## Proximity interactome of HTLV-1 Tax1 genotype b in human Jurkat T-cells (BioID2) (1 to 398 of 797)

This experiment maps the protein neighbourhood of Tax1 from HTLV-1 genotype b, which circulates in Central Africa. Tax1 is the viral oncoprotein that transactivates the viral promoter and turns on NF-κB. The variant was fused to the biotin ligase BioID2 and expressed transiently in Jurkat T-cells for 20 hours with added biotin. Streptavidin-captured proteins were compared with pull-downs from cells expressing the ligase alone.

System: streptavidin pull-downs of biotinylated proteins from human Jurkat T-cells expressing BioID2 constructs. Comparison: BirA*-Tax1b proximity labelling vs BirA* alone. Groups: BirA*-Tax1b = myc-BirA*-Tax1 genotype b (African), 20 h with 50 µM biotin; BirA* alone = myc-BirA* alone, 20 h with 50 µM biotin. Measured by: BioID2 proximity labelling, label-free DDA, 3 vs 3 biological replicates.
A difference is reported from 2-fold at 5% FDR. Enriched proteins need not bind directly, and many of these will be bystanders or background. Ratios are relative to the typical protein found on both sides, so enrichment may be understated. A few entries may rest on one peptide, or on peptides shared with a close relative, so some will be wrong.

Of 2851 proteins compared, 797 were enriched.

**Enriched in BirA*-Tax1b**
LGALS8 (Galectin-8): 510x; KPNA3 (Importin subunit alpha-4): 95x; DNTTIP1 (Deoxynucleotidyltransferase terminal-interacting protein 1): 72x; TNFAIP3 (Tumor necrosis factor alpha-induced protein 3): 69x; PDLIM2 (PDZ and LIM domain protein 2): 55x; DHFR (Dihydrofolate reductase): 48x; SPATA2 (Spermatogenesis-associated protein 2): 45x; AURKA (Aurora kinase A): 42x; WDR25 (WD repeat-containing protein 25): 40x; TRAFD1 (TRAF-type zinc finger domain-containing protein 1): 40x; PHB2 (Prohibitin-2): 35x; POMP (Proteasome maturation protein): 35x; TAX1BP1 (Tax1-binding protein 1): 35x; SQSTM1 (Sequestosome-1): 34x; NMNAT1 (Nicotinamide/nicotinic acid mononucleotide adenylyltransferase 1): 28x; HNRNPLL (Heterogeneous nuclear ribonucleoprotein L-like): 26x; TPT1 (Translationally-controlled tumor protein): 26x; ZWINT (Outer kinetochore KNL1 complex subunit ZWINT): 26x; DSTN (Destrin): 25x; RPS5 (Small ribosomal subunit protein uS7): 24x; CEP128 (Centrosomal protein of 128 kDa): 23x; PRDX5 (Peroxiredoxin-5, mitochondrial): 23x.
WDR45B (WD repeat domain phosphoinositide-interacting protein 3): 22x; GPBP1L1 (Vasculin-like protein 1): 22x; RAD54L2 (Helicase ARIP4): 22x; DYNLL1 (Dynein light chain 1, cytoplasmic): 21x; PPIL1 (Peptidyl-prolyl cis-trans isomerase-like 1): 21x; DNAJB6 (DnaJ homolog subfamily B member 6): 21x; TANK (TRAF family member-associated NF-kappa-B activator): 20x; ARNT (Aryl hydrocarbon receptor nuclear translocator): 20x; PCLAF (PCNA-associated factor): 20x; NBR1 (Next to BRCA1 gene 1 protein): 20x; RBM14 (RNA-binding protein 14): 19x; SDCBP (Syntenin-1): 19x; FAAP20 (Fanconi anemia core complex-associated protein 20): 19x; TOM1 (Target of Myb1 membrane trafficking protein): 19x; CKS1B (Cyclin-dependent kinases regulatory subunit 1): 18x; SBDS (Ribosome maturation protein SBDS): 17x; NFKB2 (Nuclear factor NF-kappa-B p100 subunit): 16x; RAVER1 (Ribonucleoprotein PTB-binding 1): 16x; ZMIZ1 (Zinc finger MIZ domain-containing protein 1): 16x; PFN1 (Profilin-1): 16x; RPS4X (Small ribosomal subunit protein eS4, X isoform): 16x; WDR74 (WD repeat-containing protein 74): 16x.
PDIA6 (Protein disulfide-isomerase A6): 16x; ZMIZ2 (Zinc finger MIZ domain-containing protein 2): 15x; MCM7 (DNA replication licensing factor MCM7): 15x; DNAJA1 (DnaJ homolog subfamily A member 1): 15x; U2AF1 (Splicing factor U2AF 35 kDa subunit): 15x; APRT (Adenine phosphoribosyltransferase): 15x; CUL5 (Cullin-5): 15x; JUN (Transcription factor Jun): 14x; AUNIP (Aurora kinase A- and ninein-interacting protein): 14x; CENATAC (Centrosomal AT-AC splicing factor): 14x; MLX (Max-like protein X): 14x; RNGTT (mRNA-capping enzyme): 14x; RBM4 (RNA-binding protein 4): 13x; GMFG (Glia maturation factor gamma): 13x; ETV3 (ETS translocation variant 3): 13x; EIF4E2 (Eukaryotic translation initiation factor 4E type 2): 13x; NUP35 (Nucleoporin NUP35): 13x; BCAS2 (Pre-mRNA-splicing factor SPF27): 13x; RAE1 (mRNA export factor RAE1): 13x; DTYMK (Thymidylate kinase): 12x; ATN1 (Atrophin-1): 12x; MAGI3 (Membrane-associated guanylate kinase, WW and PDZ domain-containing protein 3): 12x.
HAUS8 (HAUS augmin-like complex subunit 8): 12x; TCP1 (T-complex protein 1 subunit alpha): 12x; EIF3I (Eukaryotic translation initiation factor 3 subunit I): 12x; CEP20 (Centrosomal protein 20): 12x; UTP11 (Probable U3 small nucleolar RNA-associated protein 11): 12x; HNRNPA0 (Heterogeneous nuclear ribonucleoprotein A0): 11x; DERPC (Decreased expression in renal and prostate cancer protein): 11x; SYF2 (Pre-mRNA-splicing factor SYF2): 11x; FAM168A (Protein FAM168A): 11x; PAN3 (PAN2-PAN3 deadenylation complex subunit PAN3): 11x; GINS3 (DNA replication complex GINS protein PSF3): 11x; ADRM1 (Proteasomal ubiquitin receptor ADRM1): 11x; INS (Insulin): 11x; PIN1 (Peptidyl-prolyl cis-trans isomerase NIMA-interacting 1): 11x; PSMB2 (Proteasome subunit beta type-2): 11x; MSI2 (RNA-binding protein Musashi homolog 2): 11x; UHRF1 (E3 ubiquitin-protein ligase UHRF1): 10x; CSNK1E (Casein kinase I isoform epsilon): 10x; CENPF (Centromere protein F): 10x; ZBTB11 (Zinc finger and BTB domain-containing protein 11): 10x; BTG1 (Protein BTG1): 10x; SKIL (Ski-like protein): 10x.
HDAC7 (Histone deacetylase 7): 9.9x; TCF7L2 (Transcription factor 7-like 2): 9.9x; PDLIM7 (PDZ and LIM domain protein 7): 9.8x; CEP250 (Centrosome-associated protein CEP250): 9.7x; OFD1 (Centriole and centriolar satellite protein OFD1): 9.7x; SRM (Spermidine synthase): 9.7x; CHEK1 (Serine/threonine-protein kinase Chk1): 9.7x; PALS2 (Protein PALS2): 9.6x; PPIL3 (Peptidyl-prolyl cis-trans isomerase-like 3): 9.6x; UBOX5 (RING finger protein 37): 9.5x; MYL6 (Myosin light polypeptide 6): 9.4x; INTS6 (Integrator complex subunit 6): 9.4x; ZMYM5 (Zinc finger MYM-type protein 5): 9.3x; PTBP3 (Polypyrimidine tract-binding protein 3): 9.3x; BOLA1 (BolA-like protein 1): 9.1x; NDUFA8 (NADH dehydrogenase [ubiquinone] 1 alpha subcomplex subunit 8): 9x; CRTC2 (CREB-regulated transcription coactivator 2): 9x; CEP57 (Centrosomal protein of 57 kDa): 9x; HIRIP3 (HIRA-interacting protein 3): 9x; PLK1 (Serine/threonine-protein kinase PLK1): 8.8x; CDK1 (Cyclin-dependent kinase 1): 8.7x; NUDT1 (Oxidized purine nucleoside triphosphate hydrolase): 8.6x.
TYMS (Thymidylate synthase): 8.5x; TOX (Thymocyte selection-associated high mobility group box protein TOX): 8.5x; ZC3HAV1L (Zinc finger CCCH-type antiviral protein 1-like): 8.3x; SORBS3 (Vinexin): 8.3x; PARK7 (Parkinson disease protein 7): 8.3x; HSP90B1 (Endoplasmin): 8.1x; RPS21 (Small ribosomal subunit protein eS21): 8x; MIA3 (Transport and Golgi organization protein 1 homolog): 7.9x; MGMT (Methylated-DNA--protein-cysteine methyltransferase): 7.8x; CARHSP1 (Calcium-regulated heat-stable protein 1): 7.8x; TNIP1 (TNFAIP3-interacting protein 1): 7.8x; NAB1 (NGFI-A-binding protein 1): 7.8x; ATP5PD (ATP synthase peripheral stalk subunit d, mitochondrial): 7.7x; PNRC1 (Proline-rich nuclear receptor coactivator 1): 7.7x; RPS13 (Small ribosomal subunit protein uS15): 7.6x; CDK9 (Cyclin-dependent kinase 9): 7.6x; RPS12 (Small ribosomal subunit protein eS12): 7.6x; RPS27 (Small ribosomal subunit protein eS27): 7.4x; UBA52 (Ubiquitin-ribosomal protein eL40 fusion protein): 7.4x; PLPBP (Pyridoxal phosphate homeostasis protein): 7.4x; NDC80 (Kinetochore protein NDC80 homolog): 7.4x; MAP3K2 (Mitogen-activated protein kinase kinase kinase 2): 7.4x.
RBM22 (Pre-mRNA-splicing factor RBM22): 7.4x; VRK1 (Serine/threonine-protein kinase VRK1): 7.3x; RBM4B (RNA-binding protein 4B): 7.3x; ERC1 (ELKS/Rab6-interacting/CAST family member 1): 7.3x; RPS16 (Small ribosomal subunit protein uS9): 7.2x; CNDP2 (Cytosolic non-specific dipeptidase): 7.2x; AXIN1 (Axin-1): 7.2x; SMN1 (Survival motor neuron protein): 7.1x; RAB7A (Ras-related protein Rab-7a): 7.1x; ELAC2 (Zinc phosphodiesterase ELAC protein 2): 7.1x; NCOA3 (Nuclear receptor coactivator 3): 7x; PPP2R2A (Serine/threonine-protein phosphatase 2A 55 kDa regulatory subunit B alpha isoform): 7x; MED6 (Mediator of RNA polymerase II transcription subunit 6): 7x; OSTF1 (Osteoclast-stimulating factor 1): 7x; BCAP31 (B-cell receptor-associated protein 31): 6.9x; PDCL3 (Phosducin-like protein 3): 6.8x; DCAF7 (DDB1- and CUL4-associated factor 7): 6.8x; CSNK1D (Casein kinase I isoform delta): 6.8x; SETD5 (Histone-lysine N-methyltransferase SETD5): 6.8x; ZC3H12A (Endoribonuclease ZC3H12A): 6.7x; NUTF2 (Nuclear transport factor 2): 6.7x; MCM10 (Protein MCM10 homolog): 6.6x.
ATP6V1F (V-type proton ATPase subunit F): 6.6x; PSMA4 (Proteasome subunit alpha type-4): 6.6x; RTRAF (RNA transcription, translation and transport factor protein): 6.5x; NOB1 (RNA-binding protein NOB1): 6.5x; CDK5 (Cyclin-dependent kinase 5): 6.5x; KCNK4 (Potassium channel subfamily K member 4): 6.4x; MAFK (Transcription factor MafK): 6.4x; CASK (Peripheral plasma membrane protein CASK): 6.3x; YTHDF3 (YTH domain-containing family protein 3): 6.3x; FZR1 (Fizzy-related protein homolog): 6.2x; EIF2B5 (Translation initiation factor eIF2B subunit epsilon): 6.2x; NECAP1 (Adaptin ear-binding coat-associated protein 1): 6.2x; PROSER2 (Proline and serine-rich protein 2): 6.2x; SLAIN1 (SLAIN motif-containing protein 1): 6.2x; HNRNPH3 (Heterogeneous nuclear ribonucleoprotein H3): 6.2x; CSPP1 (Centrosome and spindle pole-associated protein 1): 6.2x; CNOT4 (CCR4-NOT transcription complex subunit 4): 6.1x; RBM45 (RNA-binding protein 45): 6.1x; TCF12 (Transcription factor 12): 6.1x; CCT2 (T-complex protein 1 subunit beta): 6.1x; PPP1R13B (Apoptosis-stimulating of p53 protein 1): 6.1x; AHDC1 (Transcription factor Gibbin): 6.1x.
RACGAP1 (Rac GTPase-activating protein 1): 6x; GPBP1 (Vasculin): 6x; ALG13 (UDP-N-acetylglucosamine transferase subunit ALG13): 6x; NCOA1 (Nuclear receptor coactivator 1): 6x; RNF111 (E3 ubiquitin-protein ligase Arkadia): 6x; TIAL1 (Nucleolysin TIAR): 6x; BANP (Protein BANP): 6x; KATNA1 (Katanin p60 ATPase-containing subunit A1): 5.9x; BAIAP2 (BAR/IMD domain-containing adapter protein 2): 5.9x; METTL13 (eEF1A lysine and N-terminal methyltransferase): 5.9x; AAAS (Aladin): 5.9x; SUPT7L (STAGA complex 65 subunit gamma): 5.8x; TMEM131 (Transmembrane protein 131): 5.8x; HSPA9 (Stress-70 protein, mitochondrial): 5.8x; PPP6C (Serine/threonine-protein phosphatase 6 catalytic subunit): 5.8x; ZNF367 (Zinc finger protein 367): 5.8x; BTF3 (Transcription factor BTF3): 5.8x; SNRPB2 (U2 small nuclear ribonucleoprotein B''): 5.8x; IFT43 (Intraflagellar transport protein 43 homolog): 5.8x; SLX9 (Ribosome biogenesis protein SLX9 homolog): 5.8x; CLK3 (Dual specificity protein kinase CLK3): 5.7x; PIBF1 (Progesterone-induced-blocking factor 1): 5.7x.
TRIM65 (E3 ubiquitin-protein ligase TRIM65): 5.7x; HNRNPA2B1 (Heterogeneous nuclear ribonucleoproteins A2/B1): 5.7x; CSTF1 (Cleavage stimulation factor subunit 1): 5.6x; SH3GLB1 (Endophilin-B1): 5.6x; HNRNPH1 (Heterogeneous nuclear ribonucleoprotein H): 5.6x; SAR1A (Small COPII coat GTPase SAR1A): 5.6x; KMT2E (Inactive histone-lysine N-methyltransferase 2E): 5.5x; GSK3B (Glycogen synthase kinase-3 beta): 5.5x; RNF114 (E3 ubiquitin-protein ligase RNF114): 5.5x; PRKCQ (Protein kinase C theta type): 5.5x; PSMB1 (Proteasome subunit beta type-1): 5.4x; MBNL1 (Muscleblind-like protein 1): 5.4x; TCF3 (Transcription factor E2-alpha): 5.4x; PJA2 (E3 ubiquitin-protein ligase Praja-2): 5.4x; FBXL19 (F-box/LRR-repeat protein 19): 5.4x; GAR1 (H/ACA ribonucleoprotein complex subunit 1): 5.3x; ARID3B (AT-rich interactive domain-containing protein 3B): 5.3x; ERC2 (ERC protein 2): 5.3x; MTRR (Methionine synthase reductase): 5.3x; HDAC4 (Histone deacetylase 4): 5.3x; NAF1 (H/ACA ribonucleoprotein complex non-core subunit NAF1): 5.3x; SUMO3 (Small ubiquitin-related modifier 3): 5.3x.
RIOK3 (Serine/threonine-protein kinase RIO3): 5.3x; ELOC (Elongin-C): 5.2x; YTHDF2 (YTH domain-containing family protein 2): 5.2x; BARD1 (BRCA1-associated RING domain protein 1): 5.2x; GRSF1 (G-rich sequence factor 1): 5.2x; THOC3 (THO complex subunit 3): 5.2x; PPA1 (Inorganic pyrophosphatase): 5.1x; LENG1 (Leukocyte receptor cluster member 1): 5.1x; SMAP2 (Stromal membrane-associated protein 2): 5.1x; DLG1 (Disks large homolog 1): 5x; BCORL1 (BCL-6 corepressor-like protein 1): 5x; SUMO2 (Small ubiquitin-related modifier 2): 5x; C15orf39 (Uncharacterized protein C15orf39): 5x; ELAVL1 (ELAV-like protein 1): 5x; CCT3 (T-complex protein 1 subunit gamma): 5x; ATP5F1B (ATP synthase F(1) complex subunit beta, mitochondrial): 5x; ATXN1L (Ataxin-1-like): 5x; DNAJA4 (DnaJ homolog subfamily A member 4): 4.9x; PSMC5 (26S proteasome regulatory subunit 8): 4.9x; GNAS (Guanine nucleotide-binding protein G(s) subunit alpha isoforms XLas): 4.9x; HNRNPH2 (Heterogeneous nuclear ribonucleoprotein H2): 4.9x; SETD3 (Actin-histidine N-methyltransferase): 4.9x.
ZSWIM9 (Uncharacterized protein ZSWIM9): 4.8x; NECAP2 (Adaptin ear-binding coat-associated protein 2): 4.8x; THAP11 (THAP domain-containing protein 11): 4.8x; KAT8 (Histone acetyltransferase KAT8): 4.8x; YOD1 (Ubiquitin thioesterase OTU1): 4.8x; DNAJA2 (DnaJ homolog subfamily A member 2): 4.8x; C19orf47 (Uncharacterized protein C19orf47): 4.7x; FBXO5 (F-box only protein 5): 4.7x; PAN2 (PAN2-PAN3 deadenylation complex catalytic subunit PAN2): 4.7x; RSU1 (Ras suppressor protein 1): 4.7x; HSF2 (Heat shock factor protein 2): 4.7x; GRHL1 (Grainyhead-like protein 1 homolog): 4.7x; PHF5A (PHD finger-like domain-containing protein 5A): 4.7x; RAD51C (DNA repair protein RAD51 homolog 3): 4.7x; PDCL (Phosducin-like protein): 4.7x; ATP6V1E1 (V-type proton ATPase subunit E 1): 4.6x; MCRIP1 (Mapk-regulated corepressor-interacting protein 1): 4.6x; WDR18 (WD repeat-containing protein 18): 4.6x; EP300 (Histone acetyltransferase p300): 4.6x; PICALM (Phosphatidylinositol-binding clathrin assembly protein): 4.6x; MED8 (Mediator of RNA polymerase II transcription subunit 8): 4.5x; STAMBPL1 (AMSH-like protease): 4.5x.
SIRT6 (NAD-dependent protein deacylase sirtuin-6): 4.5x; TP53BP2 (Apoptosis-stimulating of p53 protein 2): 4.5x; GGA3 (ADP-ribosylation factor-binding protein GGA3): 4.5x; IKBKG (NF-kappa-B essential modulator): 4.5x; CBX4 (E3 SUMO-protein ligase CBX4): 4.5x; RPL26 (Large ribosomal subunit protein uL24): 4.4x; FBL (rRNA 2'-O-methyltransferase fibrillarin): 4.4x; AZI2 (5-azacytidine-induced protein 2): 4.4x; NTPCR (Cancer-related nucleoside-triphosphatase): 4.4x; RNF31 (E3 ubiquitin-protein ligase RNF31): 4.4x; POLDIP3 (Polymerase delta-interacting protein 3): 4.4x; ABLIM1 (Actin-binding LIM protein 1): 4.4x; ACD (Adrenocortical dysplasia protein homolog): 4.4x; PSMC3 (26S proteasome regulatory subunit 6A): 4.4x; NKX2-5 (Homeobox protein Nkx-2.5): 4.4x; CEP85 (Centrosomal protein of 85 kDa): 4.3x; SNAPC4 (snRNA-activating protein complex subunit 4): 4.3x; CCNT2 (Cyclin-T2): 4.3x; ZCCHC2 (Zinc finger CCHC domain-containing protein 2): 4.3x; RBM7 (RNA-binding protein 7): 4.3x; MAPK14 (Mitogen-activated protein kinase 14): 4.3x; ZNF518A (Zinc finger protein 518A): 4.3x.
SPRTN (DNA-dependent metalloprotease SPRTN): 4.2x; CENPE (Centromere-associated protein E): 4.2x; PCNA (Proliferating cell nuclear antigen): 4.2x; RACK1 (Small ribosomal subunit protein RACK1): 4.2x; GAPDH (Glyceraldehyde-3-phosphate dehydrogenase): 4.2x; ZNF410 (Zinc finger protein 410): 4.1x.

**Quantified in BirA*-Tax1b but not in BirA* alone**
CYCS (Cytochrome c): 3/3 replicates; SCNM1 (Sodium channel modifier 1): 3/3 replicates; PDRG1 (p53 and DNA damage-regulated protein 1): 3/3 replicates; PSMA6 (Proteasome subunit alpha type-6): 3/3 replicates; CKS2 (Cyclin-dependent kinases regulatory subunit 2): 3/3 replicates; DUSP11 (RNA/RNP complex-1-interacting phosphatase): 3/3 replicates; MAT2B (Methionine adenosyltransferase 2 subunit beta): 3/3 replicates; IP6K2 (Inositol hexakisphosphate kinase 2): 3/3 replicates; CARD6 (Caspase recruitment domain-containing protein 6): 3/3 replicates; SNRPG (Small nuclear ribonucleoprotein G): 3/3 replicates; UBXN1 (UBX domain-containing protein 1): 3/3 replicates; CEP63 (Centrosomal protein of 63 kDa): 3/3 replicates.
AP4M1 (AP-4 complex subunit mu-1): 3/3 replicates; EID2 (EP300-interacting inhibitor of differentiation 2): 3/3 replicates; ZFP36L1 (mRNA decay activator protein ZFP36L1): 3/3 replicates; TOB2 (Protein Tob2): 3/3 replicates; RPS18 (Small ribosomal subunit protein uS13): 3/3 replicates; FAM98B (Protein FAM98B): 3/3 replicates; RPSA (Small ribosomal subunit protein uS2): 3/3 replicates; DNAJB4 (DnaJ homolog subfamily B member 4): 3/3 replicates; LIN7A (Protein lin-7 homolog A): 3/3 replicates; DNMT3A (DNA (cytosine-5)-methyltransferase 3A): 3/3 replicates; PSMA2 (Proteasome subunit alpha type-2): 3/3 replicates; PROSER1 (Proline and serine-rich protein 1): 3/3 replicates.
ZNF746 (Zinc finger protein 746): 3/3 replicates; ARID5A (AT-rich interactive domain-containing protein 5A): 3/3 replicates; NFYA (Nuclear transcription factor Y subunit alpha): 3/3 replicates; DLD (Dihydrolipoyl dehydrogenase, mitochondrial): 3/3 replicates; PSMA1 (Proteasome subunit alpha type-1): 3/3 replicates; PITPNB (Phosphatidylinositol transfer protein beta isoform): 3/3 replicates; LAP3 (Cytosol aminopeptidase): 3/3 replicates; ATF3 (Cyclic AMP-dependent transcription factor ATF-3): 3/3 replicates; MED10 (Mediator of RNA polymerase II transcription subunit 10): 3/3 replicates; AKAP8 (A-kinase anchor protein 8): 3/3 replicates; UBE2D3 (Ubiquitin-conjugating enzyme E2 D3): 3/3 replicates; TFE3 (Transcription factor E3): 3/3 replicates.
SH2D2A (SH2 domain-containing protein 2A): 3/3 replicates; PDCD7 (Programmed cell death protein 7): 3/3 replicates; PAFAH1B3 (Platelet-activating factor acetylhydrolase IB subunit alpha1): 3/3 replicates; TDP2 (Tyrosyl-DNA phosphodiesterase 2): 3/3 replicates; RPA3 (Replication protein A 14 kDa subunit): 3/3 replicates; QKI (KH domain-containing RNA-binding protein QKI): 3/3 replicates; CCNH (Cyclin-H): 3/3 replicates; DAAM2 (Disheveled-associated activator of morphogenesis 2): 3/3 replicates; VEZF1 (Vascular endothelial zinc finger 1): 3/3 replicates; UBE2W (Ubiquitin-conjugating enzyme E2 W): 3/3 replicates; ZFP36 (mRNA decay activator protein ZFP36): 3/3 replicates; RBIS (Ribosomal biogenesis factor): 3/3 replicates.
PSRC1 (Proline/serine-rich coiled-coil protein 1): 3/3 replicates; VRK3 (Serine/threonine-protein kinase VRK3): 3/3 replicates; KAT5 (Histone acetyltransferase KAT5): 3/3 replicates; PSMA3 (Proteasome subunit alpha type-3): 3/3 replicates; HPF1 (Histone PARylation factor 1): 3/3 replicates; RBM3 (RNA-binding protein 3): 3/3 replicates; SIPA1L2 (Signal-induced proliferation-associated 1-like protein 2): 3/3 replicates; MIF (Macrophage migration inhibitory factor): 3/3 replicates; EMC8 (ER membrane protein complex subunit 8): 3/3 replicates; RAD23A (UV excision repair protein RAD23 homolog A): 3/3 replicates; MIX23 (Protein MIX23): 3/3 replicates; NDUFA13 (NADH dehydrogenase [ubiquinone] 1 alpha subcomplex subunit 13): 3/3 replicates.
COA7 (Cytochrome c oxidase assembly factor 7): 3/3 replicates; PIN4 (Peptidyl-prolyl cis-trans isomerase NIMA-interacting 4): 3/3 replicates; EIF3E (Eukaryotic translation initiation factor 3 subunit E): 3/3 replicates; ZBTB1 (Zinc finger and BTB domain-containing protein 1): 3/3 replicates; NUMBL (Numb-like protein): 3/3 replicates; NUF2 (Kinetochore protein Nuf2): 3/3 replicates; MED21 (Mediator of RNA polymerase II transcription subunit 21): 3/3 replicates; MZT2B (Mitotic-spindle organizing protein 2B): 3/3 replicates; NDUFA6 (NADH dehydrogenase [ubiquinone] 1 alpha subcomplex subunit 6): 3/3 replicates; FAM222B (Protein FAM222B): 3/3 replicates; KAT7 (Histone acetyltransferase KAT7): 3/3 replicates; ZMYM6 (Zinc finger MYM-type protein 6): 3/3 replicates.
EXOSC6 (Exosome complex component MTR3): 3/3 replicates; ZBED3 (Zinc finger BED domain-containing protein 3): 3/3 replicates; WBP2 (WW domain-binding protein 2): 3/3 replicates; NDUFB9 (NADH dehydrogenase [ubiquinone] 1 beta subcomplex subunit 9): 3/3 replicates; ZXDA (Zinc finger X-linked protein ZXDA): 3/3 replicates; PDHB (Pyruvate dehydrogenase E1 component subunit beta, mitochondrial): 3/3 replicates; MAEA (E3 ubiquitin-protein transferase MAEA): 3/3 replicates; CHTF8 (Chromosome transmission fidelity protein 8 homolog): 3/3 replicates; TOB1 (Protein Tob1): 3/3 replicates; SEC24D (Protein transport protein Sec24D): 3/3 replicates; PAIP2 (Polyadenylate-binding protein-interacting protein 2): 3/3 replicates; CCDC28B (Coiled-coil domain-containing protein 28B): 3/3 replicates.
YY1AP1 (YY1-associated protein 1): 3/3 replicates; ITPA (Inosine triphosphate pyrophosphatase): 3/3 replicates; PSMB4 (Proteasome subunit beta type-4): 3/3 replicates; RAB14 (Ras-related protein Rab-14): 3/3 replicates; MRPL43 (Large ribosomal subunit protein mL43): 3/3 replicates; KANSL2 (KAT8 regulatory NSL complex subunit 2): 3/3 replicates; PCYT1A (Choline-phosphate cytidylyltransferase A): 3/3 replicates; KDM5B (Lysine-specific demethylase 5B): 3/3 replicates; MCTS1 (Malignant T-cell-amplified sequence 1): 3/3 replicates; COX19 (Cytochrome c oxidase assembly protein COX19): 3/3 replicates; GPANK1 (G patch domain and ankyrin repeat-containing protein 1): 3/3 replicates; CNTROB (Centrobin): 3/3 replicates.
HSD17B4 (Peroxisomal multifunctional enzyme type 2): 3/3 replicates; UBE2S (Ubiquitin-conjugating enzyme E2 S): 3/3 replicates; LRWD1 (Leucine-rich repeat and WD repeat-containing protein 1): 3/3 replicates; PALS1 (Protein PALS1): 3/3 replicates; ZBTB2 (Zinc finger and BTB domain-containing protein 2): 3/3 replicates; UROD (Uroporphyrinogen decarboxylase): 3/3 replicates; TXNL4A (Thioredoxin-like protein 4A): 3/3 replicates; POLR2E (DNA-directed RNA polymerases I, II, and III subunit RPABC1): 3/3 replicates; CASC3 (Protein CASC3): 3/3 replicates; MYEF2 (Myelin expression factor 2): 3/3 replicates.

The top of the list is rich in components of the ubiquitin-editing and autophagy machinery linked to Tax-driven NF-κB activity: TAX1BP1, SQSTM1 (p62), TNFAIP3, TANK and PDLIM2 are all strongly enriched. Importin α4 (KPNA3) is also prominent, consistent with Tax shuttling into the nucleus. Because Tax induces NF-κB target genes, some enrichment may reflect higher expression and not only proximity.